Title: RH04535p (Dmel\CG11655), Drosophila melanogaster

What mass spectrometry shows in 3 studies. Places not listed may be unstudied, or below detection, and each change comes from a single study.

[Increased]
* POLγ exonuclease-deficient mtDNA mutator vs tamas wild-type control [fat body of third instar Drosophila melanogaster larvae]: 1.7x (n=4)
* POLγ exonuclease-deficient mtDNA mutator vs tamas wild-type control [whole third instar Drosophila melanogaster larvae]: 1.8x (n=4)
* Lsp2 knockdown vs control [Drosophila melanogaster prepupae]: 1.6x (n=6)

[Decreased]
* P. entomophila infection (16 h) vs uninfected [dissected guts of adult male Drosophila melanogaster]: 1.9x (n=5)
* heterozygous tim14 mutation vs mtDNA mutator alone [whole third instar Drosophila melanogaster larvae]: 1.5x (n=4)